## ZFTRAF1 – Zinc finger TRAF-type-containing protein 1, Homo sapiens [P0DTL6]

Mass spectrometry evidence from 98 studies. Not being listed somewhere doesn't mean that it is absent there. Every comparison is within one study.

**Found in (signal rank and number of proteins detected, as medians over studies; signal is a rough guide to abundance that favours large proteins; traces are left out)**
  head and neck squamous cell carcinoma tumor [#430 of 9200 (1 study)]
  MFM223 and MDA-MB-231 cells [#1200 of 6900 (1 study)]
  IMR-90 cells [#2500 of 7500 (1 study)]
  bone marrow mesenchymal stem cells [#2100 of 4000 (1 study)]
  cervical squamous cell carcinoma cells [#2700 of 6300 (1 study)]
  RKO cells [#3000 of 7000 (1 study)]
  Panc 10.05 cells [#2800 of 5500 (1 study)]
  cerebral organoids [#3000 of 5800 (2 studies, 2700 to 3300)]
  iPSC-derived macrophages [#3800 of 9100 (1 study)]
  PC-3 cells [#3500 of 7200 (4 studies, 2300 to 4500)]
  MIA PaCa-2 cells [#3200 of 6100 (3 studies, 3200 to 3600)]
  SaOS-2 cells [#3500 of 7000 (1 study)]
  BT-549 cells [#3300 of 6100 (2 studies, 3000 to 3600)]
  BT-474 cells [#3200 of 5400 (2 studies, 3100 to 3300)]
  U2OS cells [#3600 of 6700 (3 studies, 3300 to 3700)]
  SW1463 cells [#4100 of 8600 (1 study)]
  HT-29 cells [#3700 of 6800 (1 study)]
  mesenchymal stem cells [#3600 of 6300 (1 study)]
  AML cells [#3600 of 6200 (2 studies, 3400 to 3700)]
  NCI-H660 cells [#4500 of 9500 (1 study)]
  OCI-Ly1 cells [#4100 of 7900 (1 study)]
  T47D cells [#3200 of 4800 (1 study)]
  organotypic epidermis [#3800 of 6700 (1 study)]
  AsPC-1 cells [#3800 of 6700 (1 study)]
  LP-1 cells [#4300 of 8100 (1 study)]
  iPSC-derived cardiomyocytes [#5000 of 11000 (1 study)]
  medulloblastoma [#4300 of 8200 (1 study)]
  Ishikawa cells [#4000 of 6800 (1 study)]
  MV4-11 cells [#4000 of 7000 (2 studies, 3500 to 4600)]
  medulloblastoma tumor [#4400 of 8300 (1 study)]
  THP-1 cells [#3600 of 5400 (2 studies, 3200 to 3900)]
  induced pluripotent stem cells [#4300 of 7600 (2 studies, 3900 to 4600)]
  MDA-MB-231 cells [#4500 of 8100 (2 studies, 4200 to 4700)]
  skin tumor [#4000 of 6500 (1 study)]
  lymphoma cell lines [#4800 of 9100 (1 study)]
  K562 cells [#4400 of 7700 (2 studies, 4200 to 4600)]
  MM.1S cells [#4600 of 8300 (1 study)]
  colorectal tumor [#5000 of 10000 (1 study)]
  cortical organoids [#3900 of 6100 (1 study)]
  OPM-2 cells [#4600 of 8100 (1 study)]
  A549 cells (Homo sapiens with Influenza A virus) [#4800 of 8800 (2 studies, 4700 to 5000)]
  embryoid bodies [#4400 of 7200 (1 study)]
  MCF-7 cells [#4500 of 7700 (6 studies, 4300 to 5600)]
  mammary xenograft tumor (Homo sapiens with Mus musculus) [#4600 of 8100 (1 study)]
  HEK293T cells [#4600 of 7800 (3 studies, 3500 to 6400)]
  HCT116 cells [#4700 of 7700 (2 studies, 3600 to 5700)]
  SUM159PT cells [#4200 of 6400 (1 study)]
  ovarian tumor [#4800 of 8100 (2 studies, 4400 to 5300)]
  HMy2.C1R cells [#4700 of 7700 (1 study)]
  LNCaP cells [#5100 of 8800 (1 study)]
  HPAC cells [#4300 of 6100 (1 study)]
  Jurkat cells [#4800 of 7500 (1 study)]
  SW1990 cells [#4700 of 7000 (1 study)]
  BJ-5ta cells [#4500 of 6400 (1 study)]
  cultured cancer cells [#5100 of 8300 (1 study)]
  NCI-H1568 cells [#4700 of 7200 (1 study)]
  LM2 cells [#4800 of 7400 (1 study)]
  A549 cells [#5100 of 8100 (3 studies, 4600 to 5700)]
  H441 cells [#5000 of 7600 (1 study)]
  OVCAR-3 cells [#5000 of 7300 (1 study)]
  RC-K8 cells [#5100 of 7800 (1 study)]
  foreskin fibroblasts [#5000 of 7200 (1 study)]
  HT-1080 cells [#5600 of 8900 (1 study)]
  PANC-1 cells [#5300 of 7800 (1 study)]
  SH-SY5Y cells [#5500 of 8600 (2 studies, 5300 to 5700)]
  prostate cancer cells [#5900 of 9600 (1 study)]
  KCNR cells [#5700 of 8700 (1 study)]
  HepG2 cells [#5600 of 8200 (3 studies, 3700 to 5600)]
  Mast97 cells [#5800 of 8700 (1 study)]
  PSN1 cells [#5900 of 8900 (1 study)]
  HMC3 cells [#5700 of 8200 (1 study)]
  MAST109 cells [#6000 of 8700 (1 study)]
  iPSC-derived dopaminergic neurons [#6100 of 8800 (1 study)]
  embryonic stem cells [#6200 of 9000 (1 study)]

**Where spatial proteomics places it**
  cytosol [HEK293 cells]

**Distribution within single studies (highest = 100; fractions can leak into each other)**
  pleura cancer cell lines 100, ovary cancer cell lines 58, thyroid cancer cells 52, bone cancer cell lines 49, down to haematopoietic and lymphoid cancer cell lines 26
  HCC1569 cells 100, HCC1187 cells 91, HCC1937 cells 78, BT-549 cells 72, down to HCC1954 cells 37
  HCC1419 cells 100, MDA-MB-157 cells 67, HCC1143 cells 65, SUM149PT cells 57, down to CAL-51 cells 32
  RKO cells 100, HT-29 cells 70, induced pluripotent stem cells 46
  Panc 10.05 cells 100, MIA PaCa-2 cells 73, AsPC-1 cells 60, HPAC cells 38, down to PANC-1 cells 8

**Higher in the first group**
  10-week cortical organoids differentiated from human induced pluripotent stem cells vs human induced pluripotent stem cells (UCLiOO017-A-1 line); cortical organoids (IDMA medium) vs undifferentiated iPSCs: quantified only in IDMA organoid (n=3)
  10-week cortical organoids differentiated from human induced pluripotent stem cells vs human induced pluripotent stem cells (UCLiOO017-A-1 line); cortical organoids (BrainPhys medium) vs undifferentiated iPSCs: quantified only in BrainPhys organoid (n=3)
  embryoid bodies differentiated from human hi12 iPSCs vs human hi12 induced pluripotent stem cells; embryoid bodies vs iPSCs: 2.5x (n=3)
  embryoid bodies differentiated from human H9 embryonic stem cells vs human H9 embryonic stem cells; embryoid body differentiation vs undifferentiated stem cells: 1.5x (n=3)
  embryoid bodies differentiated from human HS980 embryonic stem cells vs human HS980 embryonic stem cells; embryoid body differentiation vs undifferentiated stem cells: 1.4x (n=3)
  human HCC827 lung adenocarcinoma cells; gefitinib-resistant HCC827/GR vs parental HCC827: 1.8x (n=3)
  human HEK293 cells; ATP5F1B knockout vs wild type: quantified only in ATP5F1B KO (n=3)
  human HEK293T cells; chronic heat stress 39 °C for 1 day vs 37 °C, wild type: 1.7x (n=3)
  human HEK293T cells; chronic heat stress 39 °C for 4 days vs 37 °C, wild type: 1.8x (n=3)
  human HEK293T cells; chronic heat stress 39 °C for 1 day vs 37 °C, Hsp90α knockout: 1.6x (n=3)
  human HEK293T cells; chronic heat stress 39 °C for 4 days vs 37 °C, Hsp90α knockout: 2.8x (n=3)
  human HEK293T cells; chronic heat stress 39 °C for 4 days vs 37 °C, Hsp90β knockout: 2x (n=3)
  human HT29 colorectal cancer cells; PHD2 and GSTP1 double knockout vs control: 1.9x (n=3)
  proliferative early-passage human IMR90 lung fibroblasts; serum starvation (0.01% FBS, 1 day) vs complete medium: 1.7x (n=3)
  H9 human embryonic stem cells differentiating into induced neurons by NGN2 induction; day 4 vs day 0 of neuronal differentiation: 2.5x (n=2)
  H9 human embryonic stem cells differentiating into induced neurons by NGN2 induction; day 6 vs day 0 of neuronal differentiation: 3.1x (n=2)
  H9 human embryonic stem cells differentiating into induced neurons by NGN2 induction; day 8 vs day 0 of neuronal differentiation: 3.3x (n=2)
  H9 human embryonic stem cells differentiating into induced neurons by NGN2 induction; day 10 vs day 0 of neuronal differentiation: 3.6x (n=2)
  H9 human embryonic stem cells differentiating into induced neurons by NGN2 induction; day 12 vs day 0 of neuronal differentiation: 3.7x (n=2)
  human iPSC-derived cells carrying doxycycline-inducible NGN2, cultured feeder-free; day 7 of neuronal induction vs undifferentiated iPSCs: 3x (n=3)
  human iPSC-derived cells carrying doxycycline-inducible NGN2, cultured feeder-free; day 14 of neuronal induction vs undifferentiated iPSCs: 2.7x (n=3)
  human Ff-I01 iPSCs differentiated into hepatocyte-like cells in 2D culture; day 7 of differentiation vs day 0 iPSCs: 1.9x (n=3)
  human Ff-I01 iPSCs differentiated into hepatocyte-like cells in 2D culture; day 9 of differentiation vs day 0 iPSCs: 1.8x (n=3)
  human Ff-I01 iPSCs differentiated into hepatocyte-like cells in 2D culture; day 11 of differentiation vs day 0 iPSCs: 1.7x (n=3)
  human Ff-I01 iPSCs differentiated into hepatocyte-like cells in 2D culture; day 13 of differentiation vs day 0 iPSCs: 1.4x (n=3)
  human KGN granulosa tumor cells; PUM2 siRNA vs non-targeting siRNA: 1.5x (n=3)
  human NCI-H1944 lung adenocarcinoma cells; IFN-γ (48 h) vs no IFN-γ, both with PTP4A1 siRNA: 1.4x (n=3)
  human PaTu-8902 pancreatic cancer cells; 500 nM brequinar (7 days) vs DMSO: 1.8x (n=3)
  human PaTu-8902 pancreatic cancer cells; 5 uM brequinar (7 days) vs DMSO: 1.3x (n=3)
  human PC3 prostate cancer cells vs human RWPE-1 benign prostate epithelial cells; PC3 prostate cancer cells vs benign RWPE-1 cells, both in MEM: 2x (n=3)
  human SH-SY5Y neuroblastoma cells; differentiated vs undifferentiated, wild type: 2.4x (n=3)
  human SH-SY5Y neuroblastoma cells; differentiation for 10 days vs undifferentiated, wild type: 2.1x (n=3)
  human naive pluripotent stem cells differentiated in 2D culture toward trophectoderm; 2% DMSO vs N2B27 medium without DMSO: 1.9x
  human UM-Chor1 chordoma cells expressing Cas9; TBXT-inhibiting DARPin D4 vs control DARPin E3_5, both with non-targeting sgRNA: 1.7x (n=3)
  human UM-Chor1 chordoma cells expressing Cas9; TBXT-inhibiting DARPin D4 vs control DARPin E3_5, both with IGFBP3 knockout: 1.8x (n=3)

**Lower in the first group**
  human K029A melanoma cells; chronic BRAF-inhibitor resistant vs parental, both DMSO-treated: 1.9x (n=3)
  human K029A melanoma cells; pitavastatin plus GGPP vs pitavastatin alone, in BRAF-inhibitor resistant cells: 1.3x (n=3)

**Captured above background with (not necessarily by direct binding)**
  Strep-Tactin pull-downs from human HEK293T cell lysate; ubiquitin pull-down vs empty beads: quantified only in ubiquitin (n=3)
  Strep-Tactin pull-downs from human HEK293T whole cell extract; Strep-tagged ubiquitin pull-down vs empty beads: quantified only in Ub wild type (n=3)

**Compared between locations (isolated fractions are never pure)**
  Homo sapiens; HepG2 cells vs PH5CH hepatocytes: 1.6x lower (n=3)
  Homo sapiens; HLE cells vs PH5CH hepatocytes: 3.4x lower (n=3)
  Homo sapiens; HT-29 cells vs iPSCs: 1.5x higher (n=3)
  Homo sapiens; RKO cells vs iPSCs: 2.2x higher (n=3)